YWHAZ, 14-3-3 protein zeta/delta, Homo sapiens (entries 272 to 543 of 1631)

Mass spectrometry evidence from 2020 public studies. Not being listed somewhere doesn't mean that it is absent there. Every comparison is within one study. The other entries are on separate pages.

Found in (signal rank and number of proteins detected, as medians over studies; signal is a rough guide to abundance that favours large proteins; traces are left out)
• HCC38 cells	no. 22 of 960 (1 study)
• pancreatic ductal adenocarcinoma cells	no. 27 of 1400 (1 study)
• SCC13 cells	no. 47 of 4400 (1 study)
• PANC-1 cells	no. 44 of 3800 (10 studies, middle half 31 to 61)
• cholangiocytes	no. 62 of 7500 (1 study)
• KCNR cells	no. 67 of 8700 (1 study)
• LS180 cells	no. 75 of 11000 (1 study)
• MEG-01 cells	no. 62 of 7300 (2 studies, 47 to 76)
• olfactory neuroepithelial cells	no. 39 of 2900 (1 study)
• leukemic stem/progenitor cells	no. 64 of 7800 (1 study)
• SNU-387 cells	no. 58 of 6300 (2 studies, 44 to 71)
• liver sinusoidal endothelial cells	no. 60 of 6800 (1 study)
• cerebellar white matter	no. 22 of 890 (1 study)
• A431/CCKBR cells	no. 44 of 3500 (1 study)
• keratinocytes	no. 48 of 4100 (6 studies, 9 to 77)
• coronary artery endothelial cells	no. 46 of 3900 (4 studies, 38 to 110)
• A375R cells	no. 56 of 5600 (1 study)
• 293T cells (Homo sapiens with Severe acute respiratory syndrome coronavirus 2)	no. 65 of 7600 (1 study)
• KG-1 cells	no. 58 of 6000 (1 study)
• upper respiratory tract swabs (Homo sapiens with Severe acute respiratory syndrome coronavirus 2)	no. 26 of 1200 (1 study)
• H226 cells	no. 42 of 3100 (1 study)
• CD34+ bone marrow cells	no. 48 of 4100 (1 study)
• HEK293 Flp-In cells	no. 69 of 8400 (1 study)
• white blood cells	no. 34 of 2100 (2 studies, 18 to 51)
• SW1990 cells	no. 63 of 7000 (1 study)
• SH-SY5Y cells	no. 64 of 7100 (16 studies, middle half 35 to 120)
• hepatic progenitor cells	no. 44 of 3400 (1 study)
• skin fibroblasts	no. 48 of 3900 (10 studies, middle half 31 to 50)
• skin dermal-epidermal junction	no. 23 of 920 (1 study)
• frontal cortex	no. 45 of 3500 (6 studies, 22 to 93)
• Ewing sarcoma xenograft tumors (Homo sapiens with Mus musculus)	no. 57 of 5600 (1 study)
• urinary bladder	no. 42 of 3100 (2 studies, 13 to 72)
• pancreatic stellate cells	no. 40 of 2600 (2 studies, 34 to 45)
• colorectal adenoma	no. 56 of 5200 (2 studies, 26 to 86)
• cultured cancer cells	no. 71 of 8300 (1 study)
• CD4+CCR6+ T cells	no. 55 of 5000 (1 study)
• mobilized peripheral blood CD34+ cells	no. 71 of 8300 (1 study)
• DKFZ-BT66 cells	no. 59 of 5700 (1 study)
• ECRF24 cells	no. 45 of 3300 (1 study)
• OECM-1 cells	no. 64 of 6700 (1 study)
• pluripotent stem cell-derived neurons	no. 50 of 4100 (1 study)
• tonsil	no. 47 of 3600 (2 studies, 44 to 50)
• Ishikawa cells	no. 58 of 5400 (2 studies, 47 to 68)
• HFF-1 cells (Homo sapiens with Human betaherpesvirus 5)	no. 56 of 5100 (1 study)
• sensorimotor cortex	no. 45 of 3200 (1 study)
• HK-2 cells	no. 54 of 4600 (2 studies, 38 to 70)
• stem cell-derived cardiomyocyte aggregates	no. 50 of 4000 (1 study)
• iPSC-derived neural stem cells (Homo sapiens with Dengue virus)	no. 31 of 1500 (1 study)
• CHLA-266 cells	no. 42 of 2700 (1 study)
• trophectoderm stem cells	no. 44 of 3000 (1 study)
• MelJuSo cells	no. 57 of 5000 (2 studies, 35 to 79)
• AML blasts	no. 61 of 5800 (2 studies, 57 to 65)
• trophoblast stem cells	no. 58 of 5200 (2 studies, 35 to 82)
• tumor	no. 64 of 6200 (1 study)
• bone marrow leukemic blasts	no. 38 of 2200 (1 study)
• dentate gyrus	no. 57 of 4900 (1 study)
• monocytes	no. 44 of 2900 (4 studies, 19 to 110)
• 143B cells	no. 55 of 4500 (1 study)
• DU145 cells	no. 64 of 6200 (2 studies, 17 to 110)
• Ramos cells	no. 55 of 4500 (5 studies, 27 to 180)
• terminal ileum	no. 32 of 1500 (1 study)
• low-density neutrophils	no. 47 of 3200 (1 study)
• HEL92.1.7 cells	no. 63 of 5800 (1 study)
• dorsal subventricular zone	no. 23 of 770 (1 study)
• olfactory mucosa	no. 48 of 3300 (1 study)
• transplanted colon organoids	no. 57 of 4700 (1 study)
• lentoid bodies	no. 78 of 8700 (1 study)
• induced hepatocytes	no. 64 of 5900 (1 study)
• proximal colon	no. 33 of 1600 (1 study)
• T24 cells	no. 56 of 4400 (4 studies, 30 to 540)
• retinal pigment epithelium	no. 71 of 7100 (1 study)
• bronchial epithelial cells (Homo sapiens with Severe acute respiratory syndrome coronavirus 2)	no. 62 of 5400 (1 study)
• HPDE cells	no. 43 of 2500 (1 study)
• PL-21 cells	no. 65 of 5700 (1 study)
• QH cells	no. 51 of 3500 (1 study)
• distal colon	no. 34 of 1600 (1 study)
• breast tumor	no. 52 of 3700 (8 studies, middle half 49 to 89)
• dermal fibroblasts	no. 61 of 5000 (9 studies, middle half 52 to 90)
• lateral ganglionic eminence	no. 24 of 770 (1 study)
• OVCAR-3 cells	no. 74 of 7300 (3 studies, 41 to 180)
• U2OS cells	no. 59 of 4700 (19 studies, middle half 25 to 170)
• alveolar type 2 epithelial cells	no. 44 of 2600 (1 study)
• epidermal keratinocytes	no. 47 of 2900 (3 studies, 25 to 140)
• H4 cells	no. 62 of 5100 (1 study)
• bronchial epithelial cells (Homo sapiens with Severe acute respiratory syndrome-related coronavirus)	no. 64 of 5400 (1 study)
• thrombus	no. 36 of 1800 (2 studies, 29 to 44)
• Huh7 cells (Homo sapiens with Zika virus)	no. 37 of 1800 (1 study)
• Caki-2 cells	no. 40 of 2100 (2 studies, 38 to 42)
• SEM cells	no. 79 of 8100 (1 study)
• BLM cells	no. 77 of 7700 (1 study)
• endothelial colony forming cells	no. 80 of 8300 (1 study)
• HFE cells	no. 36 of 1700 (1 study)
• PL45 cells	no. 44 of 2500 (1 study)
• MV4-11 cells	no. 70 of 6300 (6 studies, 38 to 420)
• NT2-D1 cells	no. 62 of 4800 (1 study)
• RERF-LC-KJ cells	no. 51 of 3300 (1 study)
• 293T cells	no. 66 of 5400 (2 studies, 64 to 67)
• NCM460 cells	no. 33 of 1300 (1 study)
• THP-1 macrophages	no. 51 of 3200 (11 studies, middle half 40 to 75)
• ocular surface	no. 36 of 1600 (1 study)
• granulosa cells	no. 57 of 4000 (4 studies, 30 to 76)
• ACHN cells	no. 53 of 3400 (1 study)
• KBM-7 cells	no. 79 of 7500 (1 study)
• U251 cells	no. 67 of 5400 (3 studies, 39 to 81)
• CD34+ hematopoietic stem/progenitor cells	no. 76 of 7000 (1 study)
• iPSC-derived cardiomyocytes	no. 62 of 4600 (8 studies, middle half 46 to 77)
• amnion	no. 42 of 2100 (1 study)
• epithelial cells	no. 49 of 2900 (1 study)
• Mono-Mac-6 cells	no. 71 of 6000 (1 study)
• white matter	no. 41 of 2000 (6 studies, 26 to 150)
• ARPE-19 cells	no. 74 of 6600 (2 studies, 37 to 110)
• valve interstitial cells	no. 80 of 7600 (1 study)
• decidua	no. 40 of 1900 (1 study)
• LNCaP cells	no. 58 of 4000 (7 studies, 32 to 170)
• HUVEC-CS cells	no. 71 of 5900 (1 study)
• esophagus	no. 48 of 2800 (6 studies, 31 to 88)
• Huh7 cells (Homo sapiens with Poliovirus)	no. 39 of 1800 (1 study)
• iPSC-derived neural stem cells	no. 36 of 1500 (1 study)
• A549 cells	no. 73 of 6200 (32 studies, middle half 48 to 110)
• brainstem	no. 59 of 4000 (1 study)
• WM239A cells	no. 79 of 7200 (1 study)
• monocyte-derived dendritic cells	no. 43 of 2100 (1 study)
• ovarian carcinoma	no. 62 of 4400 (1 study)
• trophectoderm-like cells	no. 87 of 8600 (1 study)
• ABC-1 cells	no. 54 of 3300 (1 study)
• Flp-In 293 cells	no. 82 of 7700 (1 study)
• Jurkat cells	no. 62 of 4400 (19 studies, middle half 44 to 94)
• NB4 cells	no. 66 of 4900 (2 studies, 56 to 76)
• substantia nigra	no. 54 of 3200 (4 studies, 15 to 73)
• glioblastoma tumor	no. 53 of 3100 (1 study)
• LGG275 astrocytoma cells	no. 69 of 5300 (1 study)
• gingival epithelial cells	no. 32 of 1100 (1 study)
• KMS-34 cells	no. 65 of 4700 (1 study)
• medulloblastoma	no. 84 of 7700 (2 studies, 45 to 120)
• bone marrow mesenchymal progenitor cells	no. 56 of 3500 (1 study)
• high-grade glioma	no. 56 of 3500 (2 studies, 52 to 60)
• A549-ACE2 cells (Homo sapiens with Severe acute respiratory syndrome-related coronavirus)	no. 72 of 5700 (1 study)
• peripheral blood AML blasts	no. 71 of 5500 (1 study)
• occipital cortex	no. 59 of 3800 (1 study)
• cardiac fibroblasts	no. 54 of 3200 (2 studies, 35 to 73)
• Huh7 cells (Homo sapiens with Dengue virus)	no. 41 of 1800 (1 study)
• brain microvascular endothelial cells	no. 67 of 4900 (5 studies, 44 to 130)
• SW48 cells	no. 56 of 3400 (1 study)
• Huh7 xenograft tumor (Homo sapiens with Mus musculus)	no. 64 of 4400 (1 study)
• B cells	no. 52 of 2900 (3 studies, 14 to 84)
• LN-229 cells	no. 43 of 2000 (2 studies, 42 to 44)
• U-937 cells	no. 68 of 4900 (7 studies, 37 to 170)
• low-grade serous ovarian carcinoma cell lines	no. 72 of 5500 (1 study)
• RKO cells	no. 67 of 4700 (8 studies, middle half 38 to 140)
• PNT1A cells	no. 71 of 5300 (1 study)
• Flp-In T-REx 293 cells	no. 89 of 8300 (1 study)
• WI-38 cells	no. 49 of 2500 (1 study)
• SUM159PT cells	no. 73 of 5600 (6 studies, 8 to 190)
• pancreatic tumor	no. 70 of 5100 (4 studies, 47 to 88)
• pancreatic neuroendocrine neoplasm	no. 82 of 7000 (1 study)
• SU.86.86 cells	no. 88 of 7900 (1 study)
• tumor pericytes	no. 74 of 5600 (1 study)
• Hs 766T cells	no. 48 of 2400 (2 studies, 43 to 54)
• melanoma	no. 85 of 7300 (3 studies, 21 to 90)
• C1R cells	no. 47 of 2200 (1 study)
• CCRF-CEM cells	no. 60 of 3600 (1 study)
• BT-474 cells	no. 76 of 5800 (4 studies, 20 to 260)
• LS174T cells	no. 68 of 4700 (2 studies, 53 to 84)
• HMC3 cells	no. 90 of 8100 (2 studies, 27 to 150)
• cerebellum	no. 61 of 3700 (5 studies, 28 to 100)
• SNU-475 cells	no. 32 of 1000 (1 study)
• MM6 cells	no. 77 of 5900 (1 study)
• RD cells	no. 88 of 7700 (2 studies, 17 to 160)
• QBI-293 cells	no. 84 of 7000 (1 study)
• mesenchymal stem cells	no. 70 of 4800 (4 studies, 55 to 140)
• tumor-associated macrophages	no. 69 of 4700 (2 studies, 55 to 83)
• astrocytes	no. 64 of 4000 (3 studies, 52 to 260)
• MKN cells	no. 48 of 2200 (1 study)
• skin mast cells	no. 55 of 2900 (1 study)
• cultured adipocytes	no. 79 of 6000 (1 study)
• organotypic epidermis	no. 84 of 6700 (1 study)
• ME-1 cells	no. 78 of 5800 (1 study)
• U-87 MG cells	no. 74 of 5200 (4 studies, 33 to 240)
• iPSC-derived neural stem cells (Homo sapiens with Zika virus)	no. 40 of 1500 (1 study)
• podocytes	no. 54 of 2700 (2 studies, 34 to 73)
• HFFF-TERT fibroblasts (Homo sapiens with human cytomegalovirus)	no. 79 of 5800 (1 study)
• blastocyst	no. 79 of 5800 (1 study)
• thyroid gland	no. 66 of 4000 (3 studies, 35 to 110)
• PEER cells	no. 61 of 3400 (1 study)
• triple-negative breast cancer cells	no. 50 of 2300 (1 study)
• WM-266-4 cells	no. 52 of 2500 (1 study)
• medial ganglionic eminence	no. 29 of 760 (1 study)
• K562 cells	no. 81 of 5900 (23 studies, middle half 62 to 110)
• myotubes	no. 53 of 2500 (3 studies, 37 to 120)
• neural progenitor cells	no. 80 of 5700 (5 studies, 26 to 90)
• BxPC-3 cells	no. 56 of 2800 (4 studies, 38 to 62)
• dermal interstitial fluid	no. 38 of 1300 (1 study)
• OCI-AML3 cells	no. 70 of 4300 (3 studies, 28 to 170)
• lung	no. 59 of 3100 (11 studies, middle half 34 to 140)
• Huh7 cells	no. 86 of 6500 (14 studies, middle half 60 to 140)
• U1 cells (Homo sapiens with Human immunodeficiency virus 1)	no. 86 of 6400 (1 study)
• NALM-6 cells	no. 97 of 8100 (1 study)
• SNU-C5 cells	no. 96 of 8000 (1 study)
• ileal surface epithelium	no. 35 of 1100 (1 study)
• SNU-C5 cells (Homo sapiens with Escherichia coli)	no. 100 of 9100 (1 study)
• neutrophils	no. 58 of 2900 (5 studies, 32 to 120)
• A549 cells (Homo sapiens with Simian adenovirus Y25 with Severe acute respiratory syndrome coronavirus 2)	no. 87 of 6400 (1 study)
• cerebral organoids	no. 80 of 5400 (9 studies, middle half 30 to 190)
• SET-2 cells	no. 84 of 5900 (1 study)
• umbilical vein endothelial cells	no. 70 of 4100 (6 studies, 37 to 95)
• 3D intestinal model	no. 36 of 1100 (1 study)
• LUHMES cells	no. 76 of 4700 (2 studies, 44 to 110)
• A549-ACE2 cells (Homo sapiens with Severe acute respiratory syndrome coronavirus 2)	no. 83 of 5700 (3 studies, 73 to 170)
• MKL-1 cells (Homo sapiens with Merkel cell polyomavirus)	no. 69 of 3900 (1 study)
• CD8+ T cell clones	no. 59 of 2800 (1 study)
• P12-ICHIKAWA cells	no. 64 of 3300 (1 study)
• 3D intestinal model (Homo sapiens with Entamoeba histolytica)	no. 39 of 1200 (1 study)
• prefrontal cortex	no. 45 of 1600 (3 studies, 24 to 54)
• pancreatic stroma	no. 50 of 2000 (1 study)
• bone marrow stromal stem cells	no. 68 of 3700 (1 study)
• coronary artery smooth muscle cells	no. 68 of 3600 (2 studies, 65 to 70)
• A-498 cells	no. 82 of 5300 (2 studies, 37 to 130)
• NT2 cells	no. 88 of 6100 (2 studies, 55 to 120)
• hepatic stellate cells	no. 91 of 6400 (1 study)
• CD4+ T cells	no. 59 of 2700 (5 studies, 25 to 480)
• HT-1080 cells	no. 81 of 5000 (5 studies, 29 to 210)
• temporal artery	no. 74 of 4200 (1 study)
• HLE-B3 cells	no. 78 of 4600 (1 study)
• HAP1 cells	no. 96 of 7000 (12 studies, middle half 50 to 190)
• BE(2)-C cells	no. 85 of 5400 (2 studies, 33 to 140)
• oral squamous cell carcinoma	no. 78 of 4600 (1 study)
• SW480 and SW620 cells	no. 70 of 3700 (1 study)
• OCI cells	no. 62 of 2900 (1 study)
• paraganglioma	no. 68 of 3500 (1 study)
• UMRC-2 cells	no. 57 of 2400 (1 study)
• NBL-S cells	no. 73 of 3900 (1 study)
• foreskin fibroblasts	no. 64 of 3000 (3 studies, 53 to 260)
• NCI-H1975 cells	no. 87 of 5500 (2 studies)
• SKM-1 cells	no. 91 of 6000 (1 study)
• adrenal medulla	no. 58 of 2400 (1 study)
• SIG-M5 cells	no. 90 of 5800 (1 study)
• A549-ACE2 cells	no. 89 of 5700 (3 studies, 72 to 200)
• COR-L24 cells	no. 110 of 8500 (1 study)
• differentiated neural progenitor cells	no. 92 of 5900 (1 study)
• OE33 cells	no. 82 of 4600 (2 studies, 58 to 100)
• MCF7 and T47D cells	no. 100 of 7400 (1 study)
• iPSC-derived neural cells	no. 110 of 8300 (1 study)
• prostate	no. 61 of 2500 (5 studies, 45 to 140)
• ventricular zone	no. 62 of 2600 (1 study)
• placenta	no. 49 of 1600 (3 studies, 29 to 58)
• cerebellar cortex	no. 42 of 1100 (2 studies, 23 to 60)
• HSMM-C3 cells	no. 79 of 4100 (1 study)
• germinal vesicle oocytes	no. 96 of 6000 (1 study)
• HEK293 cells	no. 88 of 5100 (52 studies, middle half 47 to 150)
• NLF cells	no. 74 of 3600 (1 study)
• UT-7 cells	no. 95 of 5900 (1 study)
• 2-cell embryo	no. 97 of 6100 (1 study)
• MIA PaCa-2 cells	no. 89 of 5100 (13 studies, middle half 54 to 100)
• intestinal organoids	no. 43 of 1200 (2 studies, 35 to 51)
• adipose tissue mast cells	no. 68 of 3000 (1 study)
• subcutaneous adipose tissue	no. 70 of 3100 (4 studies, 24 to 160)
• SW620 cells	no. 89 of 5000 (6 studies, 39 to 140)
• monocyte-derived macrophages	no. 74 of 3400 (11 studies, middle half 53 to 110)
• differentiated SH-SY5Y cells	no. 46 of 1300 (1 study)
• synovial fibroblasts	no. 59 of 2200 (3 studies, 25 to 69)
• kidney organoids	no. 80 of 3800 (2 studies, 33 to 130)
• vertebra	no. 97 of 5700 (1 study)
• articular chondrocytes	no. 81 of 4000 (2 studies, 56 to 110)
• brown adipocytes	no. 71 of 3100 (1 study)
• OV81.2 cells	no. 110 of 7200 (1 study)
• glioblastoma	no. 76 of 3400 (8 studies, middle half 34 to 100)
• OCI-AML5 cells	no. 99 of 5900 (1 study)
• hepatocyte-like cells	no. 74 of 3300 (1 study)
• A2780 cells	no. 100 of 6100 (4 studies, 66 to 170)
• spleen	no. 74 of 3200 (1 study)
• LOUCY cells	no. 79 of 3600 (1 study)
• cartilage chondrocytes	no. 73 of 3100 (1 study)